== Fjoh_1552 – Dihydrolipoamide acetyltransferase component of pyruvate dehydrogenase complex in Flavobacterium johnsoniae [A5FJN7] ==

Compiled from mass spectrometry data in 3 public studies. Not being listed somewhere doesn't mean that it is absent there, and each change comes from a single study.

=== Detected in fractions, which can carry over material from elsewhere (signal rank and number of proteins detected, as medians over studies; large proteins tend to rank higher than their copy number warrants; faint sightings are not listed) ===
- cultured cells, soluble fraction; no. 40 of 2400 (1 study)
- cultured cells, membranes; no. 74 of 1700 (2 studies, 53 to 96)
- cultured cells, culture medium; no. 270 of 1200 (1 study)
- cultured cells, outer membrane; no. 470 of 1800 (1 study)